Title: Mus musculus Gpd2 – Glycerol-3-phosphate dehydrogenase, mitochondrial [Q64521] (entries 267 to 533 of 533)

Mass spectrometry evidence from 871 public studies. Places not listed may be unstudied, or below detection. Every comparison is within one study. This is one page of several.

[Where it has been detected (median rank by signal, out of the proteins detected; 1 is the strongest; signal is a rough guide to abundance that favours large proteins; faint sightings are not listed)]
somites [no. 1600 of 7500 (1 study)]
Hoxb8-FL cells [no. 990 of 2600 (1 study)]
Pfa1 embryonic fibroblasts [no. 850 of 1900 (1 study)]
J774A.1 cells [no. 1500 of 5900 (1 study)]
3T3-L1 adipocytes [no. 1100 of 3000 (1 study)]
neuroblastoma tumor [no. 1800 of 8200 (2 studies, 970 to 2600)]
gonadal white adipocytes [no. 1700 of 7600 (1 study)]
cardiac endothelial cells [no. 940 of 2100 (1 study)]
bone marrow [no. 1400 of 4400 (4 studies, 450 to 1600)]
spinal cord neural stem cells [no. 1500 of 5400 (1 study)]
muscle stem cells [no. 1600 of 5900 (2 studies, 1200 to 1900)]
CT26 cells [no. 940 of 2100 (1 study)]
femur [no. 1600 of 6200 (1 study)]
heart infarct border zone [no. 1100 of 2900 (1 study)]
hematopoietic stem cells [no. 830 of 1500 (3 studies, 700 to 900)]
hippocampal graft (Homo sapiens with Mus musculus) [no. 1900 of 7600 (1 study)]
anterior presomitic mesoderm [no. 1900 of 7500 (1 study)]
ovary [no. 1800 of 6900 (2 studies, 1400 to 2200)]
Hepa 1-6 cells [no. 1700 of 6100 (2 studies, 530 to 2900)]
dorsal root ganglion macrophages [no. 940 of 1900 (1 study)]
cultured microglia [no. 1800 of 7000 (1 study)]
posterior presomitic mesoderm [no. 1900 of 7400 (1 study)]
NCU10K cells [no. 1300 of 3600 (1 study)]
prostate [no. 1200 of 3100 (2 studies, 950 to 1500)]
TtT/GF cells [no. 990 of 2000 (1 study)]
paw skin [no. 1900 of 6900 (2 studies, 1700 to 2000)]
lacrimal gland [no. 860 of 1500 (1 study)]
ileum (Mus musculus with Schistosoma mansoni) [no. 740 of 1100 (1 study)]
Neuro-2a cells [no. 1900 of 6900 (3 studies, 1500 to 2600)]
back skin [no. 1400 of 3600 (1 study)]
inhibitory forebrain neurons [no. 1400 of 3800 (1 study)]
neural retina [no. 1800 of 6200 (2 studies, 1700 to 2000)]
colon secretory progenitor cells [no. 780 of 1100 (1 study)]
RAW264.7 cells [no. 1700 of 5100 (4 studies, 1300 to 1700)]
pre-B cells [no. 1300 of 3000 (2 studies, 1100 to 1500)]
immortalized bone marrow-derived macrophages [no. 1600 of 4400 (5 studies, 720 to 2700)]
cochlea [no. 860 of 1300 (1 study)]
muscle-tendon junction [no. 1400 of 3400 (1 study)]
cardiac outflow tract [no. 1900 of 6200 (1 study)]
GT1-7 cells [no. 1500 of 3700 (1 study)]
8-cell embryo [no. 1600 of 3900 (2 studies, 1200 to 2000)]
cecal submucosal edema [no. 1200 of 2100 (1 study)]
RAW264.7 cells (Mus musculus with Streptococcus suis) [no. 1400 of 2800 (1 study)]
BMA3.1A7 cells [no. 2000 of 5500 (1 study)]
back skin dermis [no. 1200 of 1900 (1 study)]
reticulocytes [no. 1200 of 2000 (1 study)]
ear dermis [no. 1300 of 2000 (1 study)]
skin [no. 2200 of 5400 (2 studies, 1000 to 3400)]
bone marrow pro/pre-B cells [no. 1900 of 4200 (1 study)]
neocortex [no. 2200 of 5100 (1 study)]
retina [no. 2000 of 4500 (9 studies, middle half 1800 to 2300)]
nucleus pulposus [no. 2200 of 4300 (1 study)]
spermatogonia [no. 3100 of 7300 (1 study)]
Paneth cells (Mus musculus with Salmonella enterica) [no. 2500 of 4600 (1 study)]
round spermatids [no. 2900 of 6100 (2 studies, 1800 to 4000)]
Paneth cells [no. 2500 of 4600 (1 study)]
forepaw [no. 2400 of 3500 (1 study)]
fetal liver HSPCs [no. 2600 of 3800 (1 study)]
mini-oocytes [no. 3300 of 6000 (1 study)]
midbrain [no. 3400 of 5100 (1 study)]
mammary xenograft tumor (Homo sapiens with Mus musculus) [no. 5100 of 8100 (1 study)]

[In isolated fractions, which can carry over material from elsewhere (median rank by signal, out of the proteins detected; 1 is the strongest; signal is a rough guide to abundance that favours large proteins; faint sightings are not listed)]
brown adipose tissue, mitochondria [no. 8 of 1100 (6 studies, 3 to 12)]
hippocampus, autophagic vesicles [no. 19 of 1800 (1 study)]
skeletal muscle, integral membranes [no. 26 of 1100 (1 study)]
cerebral cortex, synaptic membranes [no. 30 of 1100 (1 study)]
intestinal organoids, mitochondria [no. 49 of 2700 (1 study)]
intestine, integral membranes [no. 42 of 1900 (1 study)]
gastrocnemius muscle, soluble fraction [no. 63 of 4300 (1 study)]
forebrain, integral membranes [no. 44 of 1900 (1 study)]
T-cell blasts, T-cell immunological synaptosomes [no. 61 of 3300 (1 study)]
hippocampus, FACS-sorted mossy fiber synaptosomes [no. 56 of 2400 (1 study)]
cerebral cortex, synaptoneurosomes [no. 89 of 5500 (2 studies, 81 to 97)]
lung, integral membranes [no. 58 of 2200 (1 study)]
prefrontal cortex, synaptic membranes [no. 69 of 3100 (1 study)]
hippocampus, synaptic membranes [no. 70 of 2900 (1 study)]
urinary bladder, integral membranes [no. 57 of 1800 (1 study)]
kidney, integral membranes [no. 58 of 1700 (1 study)]
brown adipocytes, mitochondria [no. 86 of 3200 (1 study)]
skeletal muscle, mitochondria [no. 37 of 580 (3 studies, 35 to 47)]
brain, membranes [no. 100 of 3900 (3 studies, 71 to 210)]
brain, mitochondria [no. 82 of 2400 (3 studies, 78 to 93)]
spleen, integral membranes [no. 81 of 2200 (1 study)]
heart, integral membranes [no. 57 of 1100 (1 study)]
brain, synaptic vesicles [no. 110 of 3100 (1 study)]
brain, synaptoneurosomes [no. 120 of 4300 (1 study)]
cerebral cortex, synaptosomes [no. 160 of 6400 (2 studies, 74 to 240)]
hippocampus, synaptosomes [no. 120 of 3900 (6 studies, 38 to 250)]
kidney, extracted fraction [no. 100 of 2300 (1 study)]
synaptosomes [no. 110 of 2300 (2 studies, 93 to 120)]
striatum, synaptosomes [no. 150 of 4300 (2 studies, 39 to 260)]
brain microvessels, microvascular fragments [no. 220 of 9100 (1 study)]
striatum, synaptic mitochondria [no. 78 of 1000 (1 study)]
hippocampus, P2 membrane fraction [no. 140 of 2900 (1 study)]
cerebellum, synaptic membranes [no. 150 of 3000 (1 study)]
cerebral cortex, synaptic fraction [no. 120 of 1700 (1 study)]
striatum, synaptic membranes [no. 150 of 2700 (2 studies, 150 to 160)]
hepatic stellate cells, membranes [no. 190 of 3900 (1 study)]
skeletal muscle, soluble fraction [no. 170 of 3100 (1 study)]
GT1-7 cells, mitochondria [no. 190 of 3400 (1 study)]
striatum synaptosomes, synaptosomes [no. 180 of 2500 (1 study)]
splenic dendritic cells, intracellular compartment [no. 140 of 1500 (1 study)]
skeletal muscle, myofibrillar fraction [no. 120 of 1100 (1 study)]
mesothelial cells, membranes [no. 280 of 6000 (1 study)]
striatum, crude synaptosomes [no. 110 of 830 (1 study)]
primary hepatocytes, insoluble fraction [no. 180 of 2200 (1 study)]
brain, synaptosomes [no. 160 of 1800 (1 study)]
kidney, mitochondria [no. 160 of 1600 (1 study)]
embryonic fibroblasts, membranes [no. 250 of 3700 (1 study)]
bone marrow, membranes [no. 400 of 8500 (1 study)]
GT1-7 cells, light organelle pellet [no. 270 of 3500 (1 study)]
embryonic stem cells, nuclear extract [no. 290 of 3800 (1 study)]
liver, mitochondria [no. 220 of 1800 (8 studies, middle half 200 to 270)]
kidney tubular epithelial cells, mitochondria [no. 190 of 1400 (1 study)]
C2C12 cells, cytoplasm [no. 440 of 6900 (1 study)]
small intestinal epithelial cells, membranes [no. 430 of 6400 (1 study)]
inferior colliculus, synaptosome-enriched P2 fraction [no. 370 of 4700 (1 study)]
bone marrow-derived dendritic cells, phagosomes [no. 280 of 2300 (1 study)]
brain, amyloid plaques [no. 150 of 610 (1 study)]
brain, myelin [no. 240 of 1600 (1 study)]
primary myoblasts, cytoplasm [no. 420 of 3800 (1 study)]
brain and spinal cord, myelin [no. 470 of 4400 (1 study)]
heart, membranes [no. 440 of 3800 (2 studies, 260 to 610)]
pancreas, extracellular matrix-enriched fraction [no. 250 of 1200 (1 study)]
splenic dendritic cells, plasma membrane [no. 280 of 1400 (1 study)]
T-cell blasts, exosomes [no. 420 of 3100 (1 study)]
adipocytes, extracellular vesicles [no. 320 of 1800 (1 study)]
brain, extracellular vesicles [no. 290 of 1300 (3 studies, 220 to 300)]
liver, cytoplasm [no. 650 of 6600 (1 study)]
spinal cord, insoluble fraction [no. 500 of 3800 (1 study)]
pancreas, soluble fraction [no. 530 of 4000 (1 study)]
cortical neuron soma, soma [no. 640 of 5800 (1 study)]
heart, mitochondria [no. 330 of 1500 (6 studies, 180 to 410)]
induced regulatory T cells, cell surface [no. 420 of 2400 (1 study)]
cerebral cortex, cytosol [no. 820 of 8200 (1 study)]
cortical neuron neurites, neurites [no. 630 of 4500 (1 study)]
E0771 LM2 cells, plasma membrane [no. 550 of 3300 (1 study)]
frontal cortex, synaptosomes [no. 550 of 3000 (1 study)]
liver, membranes [no. 610 of 3500 (1 study)]
iKras PDAC cells, OOPS organic phase [no. 560 of 2600 (1 study)]
brain, nucleus [no. 640 of 3100 (1 study)]
skeletal muscle, insoluble fraction [no. 500 of 1800 (1 study)]
embryonic stem cells, nucleus [no. 1200 of 6700 (1 study)]
stem cells, chromatin [no. 1100 of 4300 (1 study)]
retina, membranes [no. 1100 of 4200 (1 study)]
C2C12 cells, nucleus [no. 1400 of 5800 (1 study)]
heart left ventricle, soluble fraction [no. 1600 of 5500 (1 study)]

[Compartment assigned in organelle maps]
mitochondrion [cortical neurons, kidney, liver, tibialis anterior muscle, E14TG2a cells, RAW264.7 cells]

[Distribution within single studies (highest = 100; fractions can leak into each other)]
blastocyst 100, morula 15
brain 100, kidney 56, liver 46
intestinal villus 100, intestinal crypt (Paneth cell-enriched) 28, intestinal smooth muscle 19
kidney 100, lung 34, spleen 12, thymus 7
blastocyst 100, morula 54, 8-cell embryo 30, 4-cell embryo 8, down to late 1-cell embryo 5
tendon 100, skeletal muscle 51, muscle-tendon junction 31
brain 100, kidney 66, liver 46
skeletal muscle 100, brain 78, stomach 45, small intestine 24, down to bone marrow 11
dorsal spinal cord 100, sciatic nerve 30, dorsal root ganglion 29, paw skin 15
fractions of 4T1 cells: motile vesicles 100, 2800 g pellet 58, blebbisomes 49, large extracellular vesicles 11, down to small extracellular vesicles 1

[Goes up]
8-cell embryo vs 4-cell embryo, in mouse oocytes and preimplantation embryos: 3.9× (n=3)
angiotensin II infusion vs saline, in aorta segments of adult male Ldlr-/- mice: 1.8× (n=48)
4 weeks vs 1 week of age, in brain of C57BL/6J mice: 2.6× (n=9)
12 weeks high-fat diet vs chow diet, in wild type, in brown adipose tissue of mice: 1.4× (n=4)
unstable plaque vs healthy plaque-free artery, in carotid artery and aortic vessel segments of ApoE-/- C57BL/6J mice on a high-fat diet after tandem stenosis surgery: 1.6× (n=8)
CD3/CD28 activation for 24 h vs non-stimulated, empty vector, in primary CD4+ T cells from mice transduced with an empty vector: 1.8× (n=4)
CD3/CD28 activation for 48 h vs non-stimulated, empty vector, in primary CD4+ T cells from mice transduced with an empty vector: 2.5× (n=4)
CpG ODN 1668 vs vehicle control, in CD8+ T cells from mouse spleen expanded ex vivo: 1.7× (n=5)
Dot1l knockout vs wild type, in mouse CD8 T cells activated and expanded in culture for 8 days: 1.9× (n=4)
SGC-0946 vs DMSO, in mouse CD8 T cells activated and expanded in culture for 8 days: 1.6× (n=4)
CYLD-deficient vs wild-type, day 3 of reprogramming, in mouse embryonic fibroblasts and early iPSC colonies during reprogramming with Yamanaka factors: 1.8× (n=3)
48 h of epiblast-like cell induction vs untreated, in mouse embryonic stem cells (E14TG2a) differentiated towards epiblast-like cells: 1.6× (n=4)
epiblast-like stem cells (72 h) vs 2iL ground state, in mouse E14Tg2a embryonic stem cells: 1.8× (n=3)
2iL to serum/LIF for 1 day vs 2iL, in mouse E14Tg2a embryonic stem cells: 1.6× (n=3)
2iL to serum/LIF for 3 days vs 2iL, in mouse E14Tg2a embryonic stem cells: 1.7× (n=3)
Mterf4 knockout vs control, in Percoll-purified mitochondria from hearts of mice: 1.6× (n=4)
hypoxia (10% O2) 48 h vs normoxia, in mouse HL-1 cardiomyocyte cells: 1.7× (n=3)
day 4 neutrophils vs day 0 progenitors, control cells, in neutrophils differentiated from mouse Hoxb8 cells for 4 days vs mouse Hoxb8 cell-derived progenitors, before differentiation: 3.7× (n=3)
4 weeks vs 1 week of age, in kidney of C57BL/6J mice: 3× (n=10)
IMT vs vehicle, both on a chow diet, in liver tissue of adult male C57BL/6N mice on a chow diet: 1.7× (n=3)
IMT vs vehicle, both on a high-fat diet, in liver tissue of adult male C57BL/6N mice on a high-fat diet: 1.6× (n=3)
IMT vs vehicle, both on a chow diet, in ultrapure mitochondria isolated from liver of adult male C57BL/6N mice on a chow diet: 1.7× (n=3)
IMT vs vehicle, both on a high-fat diet, in ultrapure mitochondria isolated from liver of adult male C57BL/6N mice on a high-fat diet: 1.6× (n=3)
lanifibranor (30 mg/kg, 21 days) vs vehicle, in liver of female Lal-/- (lysosomal acid lipase-deficient) mice: 1.6× (n=4)
high-fat diet vs normal chow diet, in liver of mice: 1.6× (n=8)
Neisseria OMVs (50 µg/mL, 24 h) vs PBS, in mouse macrophages in culture: 1.8× (n=3)
morula vs 8-cell embryo, in mouse oocytes and pre-implantation embryos, zona pellucida removed: quantified only in Morula (n=2)
morula vs 8-cell embryo, in mouse oocytes and preimplantation embryos: 1.7× (n=3)
CpG vs mock, in MutuDC dendritic cell line from mouse: 1.5× (n=3)
E15.5 vs E14, in neocortex lysate of CD-1 mice: 1.5× (n=3)
Erk1 R84H vs wild-type Erk1, day 3, in NIH3T3 mouse fibroblast stable clones expressing human Erk1: 1.5× (n=3)
24 h 2D culture of primary hepatocytes vs whole liver, in primary hepatocytes isolated from liver of adult male C57BL/6NTac mice and 2D-cultured vs liver of adult male C57BL/6NTac mice: 2.6× (n=8)
Ube2h conditional knockout (Vav1-Cre) vs wild type, in sorted blood reticulocytes of mice: 1.5× (n=3)
round spermatids vs late diplotene spermatocytes, in sorted male germ cells from mouse testis: 8.4× (n=3)
early pachytene vs zygotene spermatocytes, in sorted male germ cells from mouse testis: 2.8× (n=3)
cold (5 °C) vs thermoneutral (30 °C), 3 weeks, in subcutaneous white adipose tissue of male C57BL/6J mice: 7.2× (n=5)
pathogenic Th2 (TSLP + anti-GITR) vs classical Th2 polarisation, in HDAC1 knockout cells, in in vitro polarised CD4+ T cells from spleen and lymph nodes of mice: 1.6× (n=4)
5% protein vs 20% protein diet, both high-carbohydrate, wild type, in white adipose tissue of mice: 4.3× (n=4)

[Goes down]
obese vs lean mice, ultracentrifugation-isolated AdEVs, in adipocyte-derived extracellular vesicles from epididymal white adipose tissue of male C57BL/6J mice, isolated by ultracentrifugation: 2.5× (n=4)
LPS + IL-4 stimulation vs naive, in primary B cells from mouse lymph nodes, activated in culture: 1.7× (n=3)
LPS and IL-4 (24 h) vs naive, in CD19+ B cells sorted from lymph nodes of adult C57BL/6 mice: 1.7× (n=3)
anti-CD40 + IL-4 (40 h) vs naive, in B cells purified from lymph nodes of adult C57BL/6 mice: 2.9× (n=3)
anti-IgM (40 h) vs naive, in B cells purified from lymph nodes of adult C57BL/6 mice: 2.2× (n=3)
anti-IgM + anti-CD40 (40 h) vs naive, in B cells purified from lymph nodes of adult C57BL/6 mice: 2.3× (n=3)
anti-IgM + anti-CD40 + IL-4 (40 h) vs naive, in B cells purified from lymph nodes of adult C57BL/6 mice: 2.7× (n=3)
anti-IgM + IL-4 (40 h) vs naive, in B cells purified from lymph nodes of adult C57BL/6 mice: 3.1× (n=3)
Cct8 knockout vs wild type, resting, in naive CD4 T cells sorted from lymph nodes of mice: 4× (n=3)
Usp30 knockout vs wild type, IL-2 maintained, in in vitro activated cytotoxic T lymphocytes from mouse, maintained in IL-2: 3.1× (n=4)
Usp30 knockout vs wild type, both restimulated with anti-CD3 for 4.5 h, in in vitro activated cytotoxic T lymphocytes from mouse, maintained in IL-2: 2.8× (n=4)
Usp30 knockout vs wild type, both restimulated with anti-CD3 for 4.5 h plus cycloheximide, in in vitro activated cytotoxic T lymphocytes from mouse, maintained in IL-2: 3.4× (n=4)
Bud23 knockout (Mck-Cre) vs Cre-negative littermate control, in hearts of 26-day-old Bud23 fl/fl mice: 2.2× (n=3)
heterozygous Chchd10 mutant knock-in vs wild type, in heart tissue of mice: 1.3× (n=4)
Rbm20-R636Q homozygous (DCM) vs wild type, both given PBS, in hearts of mice: 1.4× (n=4)
Alpk3 W1538X mutant (control AAV9) vs wild type, in hearts of adult C57BL/6J mice: 1.6× (n=5)
Rbm20 P635L knock-in vs wild type, in NP-40 soluble fraction of left ventricles of 14-17 week old mice: 1.5× (n=6)
Rbm20 R636Q knock-in vs wild type, in NP-40 soluble fraction of left ventricles of 14-17 week old mice: 1.9× (n=6)
Rbm20 knockout vs wild type, in NP-40 soluble fraction of left ventricles of 14-17 week old mice: 1.4× (n=4)
high-fat diet-induced obesity vs chow-fed control, in inguinal white adipose tissue of adult male C57BL/6J mice: 2.1× (n=5)
unilateral ureteral obstruction vs sham operation, in kidney of adult mice: 3.3× (n=5)
high-fat diet, L-NAME and chronic hypoxia vs standard chow diet, in left ventricle of adult mice: 1.6× (n=5)
postnatal day 1 vs embryonic day 15.5, wild type, in whole lenses of postnatal day 1 C57BL/6J mice vs whole lenses of embryonic day 15.5 C57BL/6J mice: 1.4× (n=3)
AML1-ETO-driven vs MLL-AF9-driven leukemia, in leukemia stem cell-enriched GFP+Kit+ bone marrow cells from mice transplanted with LSK cells transduced with an oncogene: 1.9× (n=4)
hepatocyte Tsc1 knockout with RagA GTP vs wild type, in livers of adult female mice after 24 h fasting: 2.2× (n=4)
tirapazamine-resistant subline (kept in 5 µM tirapazamine) vs parental line, in mouse MH22a hepatoma cells: 1.3× (n=3)
beta-cell Vps41 knockout vs floxed control, in pancreatic islets of female mice: 1.8× (n=3)
Pkp2 conditional knockout vs control, in right ventricle of mice: 1.3× (n=5)
CAG-TFAM overexpression vs control, in skeletal muscle of C57BL/6N mice: 3.7× (n=4)
high-fat diet vs control diet, in subcutaneous white adipose tissue of adult male C57BL/6 mice: 2.6× (n=6)
high-fat diet in low responders vs control diet, in subcutaneous white adipose tissue of adult male C57BL/6 mice: 1.9× (n=5)
smooth muscle-specific LRP1 knockout vs wild type, in superior mesenteric artery of 14-week-old mice: 1.7× (n=4)
human aromatase overexpression (AROM+) vs wild type, in testis of 11-month-old male mice: 1.7× (n=3)
Mov10l1 conditional knockout vs littermate control, in testes of adult mice: 12× (n=5)
NHWD870 (4 mg/kg, 3 weeks) vs untreated, in testis of six-week-old male C57 mice: 1.4× (n=3)
high-fat diet vs control diet, in visceral white adipose tissue of adult male C57BL/6 mice: 3.2× (n=6)
high-fat diet in low responders vs control diet, in visceral white adipose tissue of adult male C57BL/6 mice: 2.6× (n=6)

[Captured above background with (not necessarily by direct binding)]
BirA*-LSD1 pull-down vs BirA*-NLS, before retinoic acid, in streptavidin pull-downs from mouse embryonic stem cells stably expressing BirA* fusion proteins: 3.4× (n=4)
BirA*-LSD1 pull-down vs BirA*-NLS, retinoic acid for 24 h, in streptavidin pull-downs from mouse embryonic stem cells stably expressing BirA* fusion proteins: 3.2× (n=4)
probe 3ga-labelled enrichment vs no-probe control, in streptavidin enrichments from pieces of mouse liver incubated with clickable probes: 3.3× (n=6)
BMAL1 pull-down vs IgG control, ZT4, in chromatin immunoprecipitates from formaldehyde-crosslinked lung of C57BL/6N mice: 2.5× (n=3)

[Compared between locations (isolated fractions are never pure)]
big EVs vs small EVs, in Mus musculus 4T1 cells: quantified only in big EVs (n=3)
MoVes vs small EVs, in extracellular vesicles from mouse 4T1 breast cancer cells: 200× higher (n=3)
MoVes vs large EVs, in extracellular vesicles from mouse 4T1 breast cancer cells: 8× higher (n=3)
MDVs vs parental mitochondria, PINK1 wild-type, in Mus musculus brain: 3.2× lower (n=3)
MDVs vs parental mitochondria, PINK1 knockout, in Mus musculus brain: 2.3× lower (n=3)
pericentric heterochromatin vs whole nuclei, brain, in Mus musculus brain: 73× lower (n=3)
brain capillary fraction vs whole brain lysate, in Mus musculus: 1.8× higher (n=4)
isolated brain endothelial cells vs full brain tissue, in Mus musculus: 2.3× higher (n=4)
cerebellum vs hippocampus, males, in Mus musculus synaptic membranes: 1.6× lower (n=4)
GFP-positive interneurons vs GFP-negative cells, both from sham mice, in Mus musculus: 3.2× lower (n=6)
GFP-positive interneurons vs GFP-negative cells, both sham, in Mus musculus: 4× lower (n=6)
cTECs vs mTECs, in Mus musculus: 1.3× higher (n=3)
dorsal spinal cord vs dorsal root ganglia, in Mus musculus: 3.4× higher (n=6)
RFP-positive vs reporter-negative cells, in FACS-sorted cells from mouse embryonic stem cell-derived gastruloids: 1.5× lower (n=3)
heart vs skeletal muscle mitochondria, fed, in Mus musculus mitochondria: 75× lower (n=5)
heart vs skeletal muscle, in Mus musculus: 1.6× lower (n=4)
crypt region (Paneth cell-enriched) vs villi, in laser-capture microdissected regions of mouse small intestine: 3.1× lower (n=3)
kidney vs brain, in Mus musculus: 1.8× lower (n=2)
kidney vs brain, in Mus musculus: 1.5× lower (n=2)
lobule layer 8 vs lobule layer 1, in hepatocytes sorted by CD73 and E-cadherin from mouse liver: 3.2× lower (n=5)
liver vs brain, in Mus musculus: 2.2× lower (n=2)
lung vs kidney, in Mus musculus: 3.5× lower (n=3)
lung vs liver, ZT7, in Mus musculus nuclear extract: 4.7× higher (n=3)
pDC vs cDC1, in Mus musculus: 1.7× lower (n=4)
epithelial cell-enriched fraction vs whole jejunum tissue, in Mus musculus: 1.9× higher (n=9)
TIS vs parental cell lysate, in Mus musculus T-cell blasts: 2× higher (n=3)
exosomes vs parental cell lysate, in Mus musculus T-cell blasts: 3.5× lower (n=3)
exosomes vs parental cell lysate, in Mus musculus T-cell blasts: 2.2× higher (n=3)
tendon vs muscle-tendon junction, in soleus muscle of mice, dissected into parts: 3.3× higher (n=4)
thymus vs spleen, in Mus musculus: 2× lower (n=3)